Homo sapiens ITGB4 Integrin beta-4 (entries 1 to 241 of 723)

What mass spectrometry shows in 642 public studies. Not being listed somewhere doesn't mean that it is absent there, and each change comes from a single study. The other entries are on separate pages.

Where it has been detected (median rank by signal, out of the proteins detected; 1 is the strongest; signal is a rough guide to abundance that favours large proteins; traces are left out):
  HBLAK cells | #18 of 2400 (1 study)
  cultured breast cell line | #44 of 6900 (1 study)
  SNU-C5 cells (Homo sapiens with Escherichia coli) | #56 of 9100 (1 study)
  urothelial tumor cells | #37 of 3700 (1 study)
  N/TERT-1 keratinocytes | #52 of 6900 (1 study)
  SNU-C5 cells | #58 of 8000 (1 study)
  VM-Cub-1 cells | #42 of 2400 (1 study)
  NUGC-4 cells | #42 of 2300 (1 study)
  enteroids | #84 of 6300 (1 study)
  HBEC3-KT cells | #73 of 4600 (1 study)
  KYSE-270 cells | #100 of 8300 (1 study)
  urothelial tumoroids | #72 of 3800 (1 study)
  SW1990 cells | #120 of 7000 (1 study)
  HPDE cells | #75 of 2500 (1 study)
  LS180 cells | #170 of 11000 (1 study)
  SCC61 cells | #93 of 3300 (1 study)
  urothelial cells | #150 of 7500 (1 study)
  epidermal keratinocytes | #96 of 2900 (3 studies, 40 to 920)
  urothelial cells (Homo sapiens with BK polyomavirus) | #150 of 7500 (1 study)
  SUIT-2.028 cells | #76 of 1700 (1 study)
  bronchial epithelial cells | #120 of 3700 (3 studies, 110 to 160)
  intestinal epithelial cell monolayers | #150 of 5500 (1 study)
  NCI-H1568 cells | #170 of 7200 (1 study)
  NCM460 cells | #77 of 1300 (1 study)
  RT-112 cells | #110 of 2600 (1 study)
  bronchial epithelial cells (Homo sapiens with Severe acute respiratory syndrome-related coronavirus) | #160 of 5400 (1 study)
  craniopharyngioma | #130 of 3600 (1 study)
  jejunal enteroids | #180 of 6700 (1 study)
  cancer cell lines | #180 of 6600 (1 study)
  bronchial epithelial cells (Homo sapiens with Severe acute respiratory syndrome coronavirus 2) | #170 of 5400 (1 study)
  placenta barrier model | #210 of 7000 (1 study)
  OKF6/TERT1 cells | #160 of 4100 (1 study)
  pancreatic cancer cell lines | #150 of 3500 (1 study)
  SCaBER cells | #190 of 5400 (1 study)
  MKN45 cells | #130 of 2400 (1 study)
  N/TERT keratinocytes | #190 of 4700 (1 study)
  placental villi (Homo sapiens with Zika virus) | #160 of 3200 (1 study)
  SU.86.86 cells | #250 of 7900 (1 study)
  placental villi | #170 of 3200 (1 study)
  Hs 766T cells | #150 of 2400 (2 studies, 110 to 190)
  HSC-6 cells | #180 of 3200 (1 study)
  BeWo b30 cells | #200 of 4000 (1 study)
  retinal pigment epithelium | #270 of 7100 (1 study)
  KM12L4a cells | #270 of 5600 (1 study)
  skin tumor | #290 of 6500 (1 study)
  NUGC cells | #170 of 2200 (1 study)
  GP2d cells | #290 of 6200 (1 study)
  breast cell lines | #180 of 2300 (1 study)
  LS1034 cells | #330 of 7900 (1 study)
  amnion | #170 of 2100 (1 study)
  AsPC-1 cells | #250 of 4000 (3 studies, 230 to 510)
  keratinocytes | #250 of 4100 (6 studies, 14 to 700)
  HPAC cells | #190 of 2400 (3 studies, 150 to 360)
  temporal artery | #260 of 4200 (1 study)
  trigeminal ganglion | #190 of 2300 (1 study)
  gastric cancer cell lines | #350 of 7500 (1 study)
  Panc 10.05 cells | #310 of 5500 (1 study)
  luminal progenitor cells | #330 of 5800 (1 study)
  CFPAC-1 cells | #210 of 2200 (2 studies, 200 to 210)
  Capan-2 cells | #220 of 2400 (3 studies, 170 to 260)
  SCC-25 cells | #260 of 3300 (1 study)
  JSQ-3 cells | #260 of 3300 (1 study)
  iPSC-derived retinal pigment epithelium | #420 of 7600 (1 study)
  nasal mucosa | #240 of 2400 (2 studies)
  bile duct | #330 of 4600 (1 study)
  HaCaT cells (Homo sapiens with Human alphaherpesvirus 1) | #370 of 5800 (1 study)
  H292 cells | #200 of 1700 (1 study)
  SUIT-2 cells | #250 of 2300 (2 studies, 210 to 280)
  HPAF-II cells | #270 of 2700 (3 studies, 170 to 340)
  NCI-H292 cells | #240 of 2000 (1 study)
  pancreatic tumor epithelium | #300 of 3200 (1 study)
  EGI-1 cells | #400 of 5800 (1 study)
  colorectal cancer organoids | #420 of 6200 (3 studies, 320 to 700)
  vestibular schwannoma | #120 of 530 (1 study)
  gingiva | #200 of 1400 (1 study)
  iris | #290 of 2800 (1 study)
  epidermis | #240 of 1900 (5 studies, 82 to 680)
  SKOV3-IP1 cells | #440 of 6300 (1 study)
  MCF10A cells | #330 of 3400 (11 studies, middle half 270 to 370)
  sural nerve | #170 of 920 (1 study)
  skin dermal-epidermal junction | #170 of 920 (1 study)
  SQ20B cells | #330 of 3200 (1 study)
  kidney endothelial cells | #530 of 8500 (1 study)
  HGEK-16 gingival keratinocytes (Homo sapiens with Aggregatibacter aphrophilus) | #340 of 3300 (1 study)
  LM2 cells | #510 of 7400 (1 study)
  cardiac endothelial cells | #550 of 8400 (1 study)
  oral squamous cell carcinoma | #410 of 4600 (1 study)
  organotypic epidermis | #500 of 6700 (1 study)
  tumor | #490 of 6200 (1 study)
  pancreatic ductal adenocarcinoma cells | #240 of 1400 (1 study)
  HGEK-16 gingival keratinocytes (Homo sapiens with Aggregatibacter actinomycetemcomitans) | #360 of 3300 (1 study)
  breast lobules | #190 of 900 (1 study)
  ACH-3P cells | #320 of 2600 (1 study)
  SW480 and SW620 cells | #380 of 3700 (1 study)
  MDA-MB-231-LM2 cells | #480 of 5600 (1 study)
  SCC13 cells | #420 of 4400 (1 study)
  HGEK-16 gingival keratinocytes | #360 of 3100 (1 study)
  HaCaT cells | #320 of 2500 (9 studies, middle half 260 to 440)
  HCT116 cells | #480 of 5400 (31 studies, middle half 320 to 830)
  aortic endothelial cells | #600 of 8600 (1 study)
  lung endothelial cells | #600 of 8500 (1 study)
  feces | #160 of 610 (1 study)
  oral squamous cell carcinoma tissue | #280 of 1700 (1 study)
  MKN cells | #320 of 2200 (1 study)
  HCCLM3 cells | #530 of 5800 (1 study)
  HGEK-16 gingival keratinocytes (Homo sapiens with Aggregatibacter aphrophilus with Aggregatibacter actinomycetemcomitans) | #400 of 3300 (1 study)
  transplanted colon organoids | #480 of 4700 (1 study)
  limbal epithelial stem cells | #450 of 4100 (1 study)
  epidermis of skin equivalent | #430 of 3700 (1 study)
  H226 cells | #400 of 3100 (1 study)
  peripheral nerve | #150 of 450 (1 study)
  colon mucosa | #440 of 3700 (4 studies, 410 to 740)
  Ishikawa cells | #600 of 6800 (1 study)
  prostate cancer cells | #640 of 7100 (3 studies, 160 to 5900)
  decidua | #330 of 1900 (1 study)
  RERF-LC-KJ cells | #440 of 3300 (1 study)
  BPH1 cells | #310 of 1600 (1 study)
  PEO1 cells | #620 of 6300 (1 study)
  dermis | #400 of 2500 (2 studies, 380 to 420)
  SK-OV-3 cells | #530 of 4400 (4 studies, 180 to 1200)
  U251 cells | #600 of 5400 (3 studies, 300 to 1200)
  MCF7 and T47D cells | #700 of 7400 (1 study)
  HT-29 cells | #700 of 7100 (6 studies, 110 to 1400)
  KM12 cells | #620 of 5500 (2 studies, 220 to 1000)
  head and neck squamous cell carcinoma tumor | #800 of 9200 (1 study)
  SW620 cells | #690 of 6500 (5 studies, 500 to 1700)
  SW48 cells | #510 of 3400 (1 study)
  intestinal organoids | #300 of 1200 (2 studies, 120 to 490)
  metastatic pancreatic ductal adenocarcinoma tumor | #740 of 7000 (1 study)
  SW480 cells | #740 of 6700 (8 studies, middle half 520 to 970)
  CuFi-5 cells | #550 of 3700 (1 study)
  ileum | #540 of 3500 (1 study)
  endothelial cells | #290 of 1000 (1 study)
  breast | #590 of 3900 (4 studies, 300 to 1100)
  colon goblet cells | #780 of 6800 (1 study)
  A431/CCKBR cells | #580 of 3500 (1 study)
  intestinal organoid monolayers (Homo sapiens with microbial community) | #780 of 6300 (1 study)
  A431 cells | #770 of 6200 (4 studies, 360 to 1200)
  Calu-3 cells (Homo sapiens with Severe acute respiratory syndrome coronavirus 2) | #850 of 7400 (4 studies, 540 to 1300)
  low-grade serous ovarian carcinoma cell lines | #730 of 5500 (1 study)
  BxPC-3 cells | #540 of 2900 (2 studies, 150 to 930)
  PL45 cells | #500 of 2500 (1 study)
  Calu-3 cells | #880 of 7400 (2 studies, 480 to 1300)
  gingival epithelial cells | #350 of 1100 (1 study)
  skin organoid epidermis | #880 of 7100 (1 study)
  trophoblast stem cells | #760 of 5200 (2 studies, 81 to 1400)
  KM12C cells | #870 of 6800 (1 study)
  ileal surface epithelium | #340 of 1100 (1 study)
  colon organoids | #620 of 3300 (3 studies, 88 to 810)
  PC-3 cells | #840 of 5800 (10 studies, middle half 520 to 1000)
  BT12 cells | #540 of 2400 (1 study)
  pancreatic ductal adenocarcinoma xenograft (Homo sapiens with Mus musculus) | #590 of 2800 (1 study)
  occipital artery | #730 of 4200 (1 study)
  SW1463 cells | #1100 of 8600 (1 study)
  MFM223 and MDA-MB-231 cells | #960 of 6900 (1 study)
  liver endothelial cells | #1100 of 8400 (1 study)
  skin | #630 of 2900 (13 studies, middle half 500 to 950)
  SaOS-2 cells | #990 of 7000 (1 study)
  ABC-1 cells | #690 of 3300 (1 study)
  inner foreskin | #290 of 580 (1 study)
  outer foreskin | #300 of 600 (1 study)
  EBC-1 cells | #860 of 5000 (2 studies, 370 to 1300)
  brain endothelial cells | #1100 of 8500 (1 study)
  intracellular in epithelial cells (Pseudomonas aeruginosa with Homo sapiens) | #800 of 4200 (1 study)
  DLD-1 cells | #770 of 3800 (9 studies, middle half 480 to 1100)
  small intestine epithelium | #370 of 890 (1 study)
  jejunal mucosa | #1000 of 6400 (1 study)
  colorectal adenoma | #920 of 5200 (2 studies, 890 to 940)
  MDA-MB-468 cells | #1000 of 6200 (4 studies, 860 to 1300)
  MelJuso cells | #750 of 3400 (1 study)
  esophagus | #880 of 4600 (4 studies, 770 to 1300)
  alveolar type 2 epithelial cells | #670 of 2600 (1 study)
  glioma stem cells | #1100 of 7000 (3 studies, 880 to 5400)
  cervical squamous cell carcinoma cells | #1100 of 6300 (1 study)
  KM12SM cells | #1100 of 6700 (1 study)
  colorectal tumor | #860 of 4000 (5 studies, 630 to 1300)
  chorionic villi | #530 of 1500 (1 study)
  A549 cells (Homo sapiens with Severe acute respiratory syndrome coronavirus 2) | #920 of 4500 (3 studies, 530 to 1700)
  iPSC-derived astrocytes (Homo sapiens with JC polyomavirus) | #1200 of 7600 (1 study)
  PC-3 and PC-3M cells | #720 of 2600 (1 study)
  VL-17A cells | #1100 of 6100 (1 study)
  blood outgrowth endothelial cells | #1300 of 8300 (1 study)
  colon | #950 of 4400 (7 studies, 170 to 1300)
  Burkitt lymphoma tumor | #1000 of 4900 (1 study)
  SK-MEL-28 cells | #1500 of 11000 (1 study)
  mammary gland | #450 of 950 (1 study)
  LS174T cells | #1000 of 4700 (2 studies, 780 to 1200)
  A549 cells (Homo sapiens with Simian adenovirus Y25 with Severe acute respiratory syndrome coronavirus 2) | #1200 of 6400 (1 study)
  olfactory mucosa | #850 of 3300 (1 study)
  ARPE-19 cells | #1200 of 6600 (2 studies, 240 to 2200)
  CA1 region of hippocampus | #1100 of 5300 (1 study)
  lymphoma cell lines | #1400 of 9100 (1 study)
  OE33 cells | #1000 of 4600 (2 studies, 410 to 1700)
  jejunal enterocytes | #1200 of 6200 (1 study)
  distal colon | #610 of 1600 (1 study)
  intrahepatic cholangiocarcinoma cell lines | #800 of 2700 (1 study)
  MIA PaCa-2 cells | #1200 of 6100 (7 studies, 240 to 2500)
  proximal colon | #620 of 1600 (1 study)
  MDA-MB-231 cells | #1100 of 4500 (31 studies, middle half 650 to 1500)
  OE19 cells | #930 of 3200 (1 study)
  A549-hACE2 cells (Homo sapiens with Severe acute respiratory syndrome coronavirus 2) | #1300 of 6700 (1 study)
  colon cancer cells | #1300 of 6100 (1 study)
  BEAS-2B cells | #1100 of 4400 (2 studies, 340 to 1900)
  liver metastasis | #1400 of 7000 (1 study)
  pericytes (Homo sapiens with Severe acute respiratory syndrome coronavirus 2) | #1400 of 6500 (1 study)
  glioblastoma stem cells | #920 of 2900 (2 studies, 450 to 1400)
  A549-hACE2 cells | #1400 of 6700 (1 study)
  patient-derived tumoroids | #1400 of 6600 (1 study)
  PSN1 cells | #1600 of 8900 (1 study)
  pericytes | #1400 of 6500 (1 study)
  iPSC-derived astrocytes | #1400 of 6800 (4 studies, 570 to 2600)
  pericytes (Homo sapiens with Human immunodeficiency virus 1 with Severe acute respiratory syndrome coronavirus 2) | #1400 of 6500 (1 study)
  CaOV3 cells | #1300 of 5000 (1 study)
  renal proximal tubular epithelial cells | #1600 of 7500 (1 study)
  gingival crevicular fluid (Homo sapiens with microbial community) | #900 of 2500 (1 study)
  K029A cells | #1500 of 6300 (1 study)
  exocrine pancreas parenchyma | #1400 of 5900 (1 study)
  terminal ileum | #730 of 1500 (1 study)
  BT-20 cells | #1500 of 6000 (2 studies, 290 to 2600)
  pancreas | #1400 of 5400 (4 studies, 1200 to 2900)
  spleen | #1100 of 3200 (1 study)
  maternal-fetal contact region | #660 of 1200 (1 study)
  A549 cells (Homo sapiens with Influenza B virus) | #1400 of 5300 (1 study)
  nasal epithelium ALI culture (Homo sapiens with Severe acute respiratory syndrome coronavirus 2) | #1300 of 4300 (1 study)
  A375 cells | #1500 of 6100 (7 studies, 300 to 4100)
  intestine | #940 of 2400 (2 studies, 510 to 1400)
  urinary bladder | #1100 of 3100 (2 studies, 650 to 1500)
  renal proximal tubular epithelial cells (Homo sapiens with BK polyomavirus) | #1700 of 7500 (1 study)
  AGS cells | #1400 of 5300 (3 studies, 770 to 1600)
  pancreatic tumor | #1400 of 5100 (4 studies, 740 to 1900)
  nasal epithelium ALI culture | #1300 of 4300 (1 study)
  H441 cells | #1800 of 7600 (3 studies, 1400 to 1800)
  EA.hy926 cells | #1800 of 7900 (2 studies, 1100 to 2600)
  ovarian carcinoma | #1400 of 4400 (1 study)
  iPSC-derived neural cells | #1900 of 8300 (1 study)
  PNT1A cells | #1500 of 5300 (1 study)
  thoracic aorta | #1700 of 6800 (1 study)
  Caco-2 cells (Homo sapiens with Severe acute respiratory syndrome coronavirus 2) | #1500 of 5100 (4 studies, 1000 to 2700)
  low-grade serous ovarian cancer cells | #1200 of 3400 (1 study)
  A549 cells | #1700 of 6300 (26 studies, middle half 1200 to 2500)
  pancreatic stroma | #1600 of 5300 (1 study)